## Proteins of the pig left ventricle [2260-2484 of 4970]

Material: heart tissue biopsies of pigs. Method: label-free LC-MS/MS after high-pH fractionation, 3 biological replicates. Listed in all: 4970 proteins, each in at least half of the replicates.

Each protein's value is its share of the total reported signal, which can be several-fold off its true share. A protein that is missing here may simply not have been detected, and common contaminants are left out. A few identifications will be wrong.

Rank	Gene	Description	Amount (ppm)	Seen in
2260	DNAJC11	DnaJ (Hsp40) homolog, subfamily C, member 11	25	3/3
2261	ENSSSCG00000025396	Yes-associated protein 1	25	3/3
2262	PTDSS1	phosphatidylserine synthase 1	25	3/3
2263	ENSSSCG00000030636	Uncharacterized protein	25	3/3
2264	ALDH1A2	aldehyde dehydrogenase 1 family, member A2	25	3/3
2265	SNF8	SNF8, ESCRT-II complex subunit	25	3/3
2266	PLCB3	phospholipase C, beta 3 (phosphatidylinositol-specific)	25	3/3
2267	TMX4	thioredoxin-related transmembrane protein 4	25	3/3
2268	MRPS18A	Uncharacterized protein	25	3/3
2269	TMEM43		25	3/3
2270	GSS	glutathione synthetase	25	3/3
2271	MRPS28	mitochondrial ribosomal protein S28	25	3/3
2272	EIF3K	eukaryotic translation initiation factor 3, subunit K	25	3/3
2273	NFIB	nuclear factor I/B	25	3/3
2274	VTA1	vesicle (multivesicular body) trafficking 1	25	3/3
2275	ENSSSCG00000012796	methyl CpG binding protein 2	24	3/3
2276	IGFBP7	insulin-like growth factor binding protein 7	24	3/3
2277	MTFP1	mitochondrial fission process 1	24	3/3
2278	ABRAXAS2	family with sequence similarity 175, member B	24	3/3
2279	ENSSSCG00000016879	mitochondrial ribosomal protein S30	24	3/3
2280	MAGOH	mago-nashi homolog, proliferation-associated (Drosophila)	24	3/3
2281	EEF1E1	Sus scrofa eukaryotic translation elongation factor 1 epsilon 1 (EEF1E1), mRNA.	24	3/3
2282	ENSSSCG00000027168	Uncharacterized protein	24	3/3
2283	ENSSSCG00000028391	protein phosphatase 1, regulatory subunit 13 like	24	3/3
2284	ITGB1BP2	integrin beta 1 binding protein (melusin) 2	24	3/3
2285	PLCL1	phospholipase C-like 1	24	3/3
2286	AP2A2	adaptor-related protein complex 2, alpha 2 subunit	24	3/3
2287	ENSSSCG00000009176	late endosomal/lysosomal adaptor, MAPK and MTOR activator 3	24	3/3
2288	ENSSSCG00000015503	mitochondrial ribosomal protein S14	24	3/3
2289	LARS2	Uncharacterized protein	24	3/3
2290	ENSSSCG00000015530	torsin A interacting protein 1	24	3/3
2291	CRELD1	cysteine-rich with EGF-like domains 1	24	3/3
2292	COMMD6	TBC1 domain family, member 4	24	3/3
2293	ARFGAP3	ADP-ribosylation factor GTPase activating protein 3	24	3/3
2294	UROD	uroporphyrinogen decarboxylase	24	3/3
2295	RELA	Sus scrofa v-rel reticuloendotheliosis viral oncogene homolog A (avian) (RELA), mRNA.	24	3/3
2296	EMILIN1	elastin microfibril interfacer 1	24	3/3
2297	PDE12	phosphodiesterase 12	24	3/3
2298	CUL3	Uncharacterized protein	24	3/3
2299	SLC4A1AP	solute carrier family 4 (anion exchanger), member 1, adaptor protein	24	3/3
2300	ENSSSCG00000030160		24	3/3
2301	LRRC57	leucine rich repeat containing 57	24	3/3
2302	UBXN6	UBX domain protein 6	24	3/3
2303	LNPEP	Sus scrofa leucyl/cystinyl aminopeptidase (LNPEP), mRNA.	24	3/3
2304	OSGEP	O-sialoglycoprotein endopeptidase	24	3/3
2305	UCHL5	Sus scrofa ubiquitin carboxyl-terminal hydrolase L5 (UCHL5), mRNA.	24	3/3
2306	BGN	biglycan	23	3/3
2307	SETD3	SET domain containing 3	23	3/3
2308	RABEP1	rabaptin, RAB GTPase binding effector protein 1	23	3/3
2309	KDELC2	KDEL (Lys-Asp-Glu-Leu) containing 2	23	3/3
2310	EXOC1	exocyst complex component 1	23	3/3
2311	SUMO1	small ubiquitin-like modifier 1	23	3/3
2312	ENSSSCG00000003602	penta-EF-hand domain containing 1	23	3/3
2313	ENSSSCG00000003902	NOP2/Sun domain family, member 4	23	2/3
2314	PCOLCE	procollagen C-endopeptidase enhancer	23	3/3
2315	AGFG1	ArfGAP with FG repeats 1	23	3/3
2316	PRPF6	pre-mRNA processing factor 6	23	3/3
2317	SDHAF1	succinate dehydrogenase complex assembly factor 1	23	3/3
2318	ENSSSCG00000002296	retinol dehydrogenase 11 (all-trans/9-cis/11-cis)	23	3/3
2319	TBCB	Sus scrofa tubulin folding cofactor B (TBCB), mRNA.	23	3/3
2320	SNRNP200	Uncharacterized protein	23	3/3
2321	ARMCX3	armadillo repeat containing, X-linked 3	23	3/3
2322	MINDY1	family with sequence similarity 63, member A	23	3/3
2323	ENSSSCG00000013665	Uncharacterized protein	23	3/3
2324	COL1A2	Sus scrofa collagen, type I, alpha 2 (COL1A2), mRNA.	23	3/3
2325	SMARCA2	SWI/SNF related, matrix associated, actin dependent regulator of chromatin, subfamily a, member 2	23	3/3
2326	ERAP1	endoplasmic reticulum aminopeptidase 1	23	3/3
2327	NDUFAF3	NADH dehydrogenase (ubiquinone) complex I, assembly factor 3	23	3/3
2328	ACTR10	Actin-related protein 10	23	3/3
2329	ENSSSCG00000028846		23	3/3
2330	PAK4		23	3/3
2331	PUDP	haloacid dehalogenase-like hydrolase domain containing 1	23	3/3
2332	EWSR1	EWS RNA-binding protein 1	23	3/3
2333	CNN2	calponin 2	23	3/3
2334	RSL1D1	ribosomal L1 domain containing 1	23	3/3
2335	CPPED1	calcineurin-like phosphoesterase domain containing 1	23	3/3
2336	ENSSSCG00000025457		23	3/3
2337	DNAJB2	DnaJ (Hsp40) homolog, subfamily B, member 2	23	3/3
2338	STUB1	STIP1 homology and U-box containing protein 1, E3 ubiquitin protein ligase	23	3/3
2339	ENSSSCG00000029309		23	3/3
2340	ATP6V1H	ATPase, H+ transporting, lysosomal 50/57kDa, V1 subunit H	23	3/3
2341	AHDC1	AT hook, DNA binding motif, containing 1	23	3/3
2342	C7H15orf38	Uncharacterized protein	23	3/3
2343	RNF213	ring finger protein 213	23	3/3
2344	RBBP9	retinoblastoma binding protein 9	23	3/3
2345	ARHGEF1	Rho guanine nucleotide exchange factor (GEF) 1	23	3/3
2346	ACAT2	acetyl-CoA acetyltransferase 2	23	3/3
2347	EIF2B1	eukaryotic translation initiation factor 2B, subunit 1 alpha, 26kDa	22	3/3
2348	NUP54	Uncharacterized protein	22	3/3
2349	ENSSSCG00000028164	Uncharacterized protein	22	2/3
2350	ENSSSCG00000013013		22	3/3
2351	CHID1	chitinase domain containing 1	22	3/3
2352	SMPDL3B	sphingomyelin phosphodiesterase, acid-like 3B	22	3/3
2353	SLC2A4	Solute carrier family 2, facilitated glucose transporter member 4	22	3/3
2354	LHPP	phospholysine phosphohistidine inorganic pyrophosphate phosphatase	22	3/3
2355	ERGIC3	Uncharacterized protein	22	3/3
2356	WDFY1	WD repeat and FYVE domain containing 1	22	3/3
2357	GUK1		22	3/3
2358	DRG1	developmentally regulated GTP binding protein 1	22	3/3
2359	ENSSSCG00000025814	mitochondrial ribosomal protein L12	22	3/3
2360	ENSSSCG00000029450	Histone deacetylase	22	3/3
2361	ENSSSCG00000029377	Uncharacterized protein	22	3/3
2362	MAP2K6	Uncharacterized protein	22	3/3
2363	ENSSSCG00000024292	Uncharacterized protein	22	3/3
2364	FAM114A1	family with sequence similarity 114, member A1	22	3/3
2365	ENSSSCG00000025997	Uncharacterized protein	22	2/3
2366	LOC733663	myozenin 2	22	3/3
2367	MRPL45	Uncharacterized protein	22	3/3
2368	ECSIT	ECSIT signalling integrator	22	3/3
2369	TMEM70	transmembrane protein 70	22	3/3
2370	RAE1	Sus scrofa RAE1 RNA export 1 homolog (S. pombe) (RAE1), mRNA.	22	3/3
2371	INPP1	inositol polyphosphate-1-phosphatase	22	3/3
2372	ACAA1	Uncharacterized protein	22	3/3
2373	LGALSL	Uncharacterized protein	22	3/3
2374	ENSSSCG00000017065		22	3/3
2375	PUS1	pseudouridylate synthase 1	22	3/3
2376	UFC1	ubiquitin-fold modifier conjugating enzyme 1	22	3/3
2377	ENSSSCG00000012925	Uncharacterized protein	22	3/3
2378	ENSSSCP00000028394	septin 6	22	3/3
2379	ERGIC1	endoplasmic reticulum-golgi intermediate compartment (ERGIC) 1	22	3/3
2380	FAF2	Fas associated factor family member 2	22	3/3
2381	SON	SON DNA binding protein	22	3/3
2382	PFDN4	Sus scrofa prefoldin subunit 4 (PFDN4), mRNA.	22	3/3
2383	PDE3A	phosphodiesterase 3A, cGMP-inhibited	22	3/3
2384	TNNI1	troponin I type 1 (skeletal, slow)	22	3/3
2385	SNAP29	synaptosomal-associated protein, 29kDa	22	3/3
2386	ENSSSCG00000005339	Uncharacterized protein	22	3/3
2387	FAM114A2	family with sequence similarity 114, member A2	22	3/3
2388	ENSSSCG00000006891	glutamate-cysteine ligase, modifier subunit	22	3/3
2389	CD151	CD151 molecule (Raph blood group)	22	3/3
2390	SNX18	Uncharacterized protein	22	3/3
2391	PRPF4B	pre-mRNA processing factor 4B	22	3/3
2392	LRIG1	leucine-rich repeats and immunoglobulin-like domains 1	22	3/3
2393	FKBP15	Peptidyl-prolyl cis-trans isomerase	22	3/3
2394	GPAT3	1-acylglycerol-3-phosphate O-acyltransferase 9	22	3/3
2395	PKN1	Uncharacterized protein	22	3/3
2396	ENSSSCG00000001016	Uncharacterized protein	22	3/3
2397	CDK5RAP3	CDK5 regulatory subunit associated protein 3	22	3/3
2398	HS1BP3	Uncharacterized protein	22	3/3
2399	LRP1	Uncharacterized protein	22	3/3
2400	FAM53C	Uncharacterized protein	21	2/3
2401	IFIT5	interferon-induced protein with tetratricopeptide repeats 5	21	3/3
2402	TUBB3	tubulin, beta 3 class III	21	3/3
2403	LSM14A	Uncharacterized protein	21	3/3
2404	PIP4K2B	phosphatidylinositol-5-phosphate 4-kinase, type II, beta	21	3/3
2405	ENSSSCG00000022600	Uncharacterized protein	21	3/3
2406	Ssc.49472	Uncharacterized protein	21	3/3
2407	SQSTM1	sequestosome 1	21	3/3
2408	ENSSSCG00000021412		21	3/3
2409	STAM	Uncharacterized protein	21	3/3
2410	PPP6C	protein phosphatase 6, catalytic subunit	21	3/3
2411	SYNPO2	synaptopodin 2	21	3/3
2412	FABP7	fatty acid binding protein 7, brain	21	3/3
2413	C5	complement component 5	21	3/3
2414	UQCC2	ubiquinol-cytochrome c reductase complex assembly factor 2	21	3/3
2415	COPG2	Coatomer subunit gamma	21	3/3
2416	ENSSSCG00000023223	zinc finger protein 22	21	3/3
2417	ABCA9	Uncharacterized protein	21	3/3
2418	VARS2	valyl-tRNA synthetase 2, mitochondrial	21	3/3
2419	SUN1	Uncharacterized protein	21	3/3
2420	KIF1C	kinesin family member 1C	21	3/3
2421	GGA2	golgi-associated, gamma adaptin ear containing, ARF binding protein 2	21	3/3
2422	ENSSSCG00000029702	Uncharacterized protein	21	3/3
2423	EEFSEC	Uncharacterized protein	21	3/3
2424	SDHD	Sus scrofa succinate dehydrogenase complex, subunit D, integral membrane protein (SDHD), nuclear gene encoding mitochondrial protein, mRNA.	21	3/3
2425	RPRD2	regulation of nuclear pre-mRNA domain containing 2	21	3/3
2426	C8B	complement component 8, beta polypeptide	21	3/3
2427	SLC12A7	solute carrier family 12 (potassium/chloride transporter), member 7	21	3/3
2428	CAV2	Caveolin-2	21	3/3
2429	ENSSSCG00000010321	catechol-O-methyltransferase domain containing 1	21	3/3
2430	ENOPH1	enolase-phosphatase 1	21	3/3
2431	PRAF2	Sus scrofa PRA1 domain family, member 2 (PRAF2), mRNA.	21	3/3
2432	LTBP2	latent transforming growth factor beta binding protein 2	21	3/3
2433	ASS1	argininosuccinate synthase 1	21	3/3
2434	MTHFR	Methylenetetrahydrofolate reductase	21	3/3
2435	ATP6V1D	ATPase, H+ transporting, lysosomal 34kDa, V1 subunit D	21	3/3
2436	ENSSSCG00000024486		21	3/3
2437	ZBP1	Sus scrofa Z-DNA binding protein 1 (ZBP1), mRNA.	21	3/3
2438	GBA	Sus scrofa glucosidase, beta, acid (GBA), mRNA.	21	3/3
2439	CD44	CD44 molecule (Indian blood group)	21	3/3
2440	CCDC88A	coiled-coil domain containing 88A	21	3/3
2441	DNAJB11	DnaJ (Hsp40) homolog, subfamily B, member 11	21	3/3
2442	LACTB2	lactamase, beta 2	21	3/3
2443	SYAP1	synapse associated protein 1	21	3/3
2444	HSPA12A	heat shock 70kDa protein 12A	21	3/3
2445	RAF1	Uncharacterized protein	21	3/3
2446	TBCC	Uncharacterized protein	21	3/3
2447	SETBP1	SET binding protein 1	21	3/3
2448	ENSSSCG00000029045	N-ethylmaleimide-sensitive factor attachment protein, gamma	21	3/3
2449	SNX27	sorting nexin family member 27	21	3/3
2450	UPRT	uracil phosphoribosyltransferase (FUR1) homolog (S. cerevisiae)	21	3/3
2451	OSTF1	Sus scrofa osteoclast stimulating factor 1 (OSTF1), mRNA.	21	3/3
2452	ENSSSCG00000025127	LIM domain 7	21	3/3
2453	DGKZ	diacylglycerol kinase, zeta	21	3/3
2454	CSTF2T	cleavage stimulation factor, 3 pre-RNA, subunit 2, 64kDa, tau variant	21	3/3
2455	SNRNP40	small nuclear ribonucleoprotein 40kDa (U5)	20	3/3
2456	FKBP9	FK506 binding protein 9, 63 kDa	20	3/3
2457	PDCD10	programmed cell death 10	20	2/3
2458	ENSSSCG00000008183	Uncharacterized protein	20	3/3
2459	NUP155	nucleoporin 155kDa	20	3/3
2460	ENSSSCG00000010223	2-aminoethanethiol (cysteamine) dioxygenase	20	3/3
2461	ENSSSCG00000026022		20	3/3
2462	ENSSSCG00000021972	ubiquitin-like 4A	20	3/3
2463	IKBKAP	inhibitor of kappa light polypeptide gene enhancer in B-cells, kinase complex-associated protein	20	3/3
2464	MAOA	monoamine oxidase A	20	3/3
2465	TPD52	tumor protein D52	20	3/3
2466	NUP93	nucleoporin 93kDa	20	3/3
2467	TN-X	Sus scrofa tenascin-X (TN-X), mRNA.	20	3/3
2468	ENSSSCG00000028320	Uncharacterized protein	20	3/3
2469	ENSSSCG00000021273	Uncharacterized protein	20	3/3
2470	GFPT1	Sus scrofa glutamine--fructose-6-phosphate transaminase 1 (GFPT1), mRNA.	20	3/3
2471	ACBD3	acyl-CoA binding domain containing 3	20	3/3
2472	C1orf198	chromosome 1 open reading frame 198	20	3/3
2473	ENSSSCP00000028931	septin 5	20	3/3
2474	ATP1B3	Uncharacterized protein	20	3/3
2475	FKBP11	FK506 binding protein 11, 19 kDa	20	3/3
2476	SRM	spermidine synthase	20	3/3
2477	C15orf52	chromosome 15 open reading frame 52	20	3/3
2478	ENSSSCG00000008941	MOB kinase activator 1B	20	3/3
2479	RCC1	regulator of chromosome condensation 1	20	3/3
2480	NT5C2	5-nucleotidase, cytosolic II	20	3/3
2481	ENSSSCG00000017523	pyridoxamine 5-phosphate oxidase	20	3/3
2482	JPH3	junctophilin 3	20	3/3
2483	RBM20	RNA binding motif protein 20	20	3/3
2484	KDELC1	Uncharacterized protein	20	3/3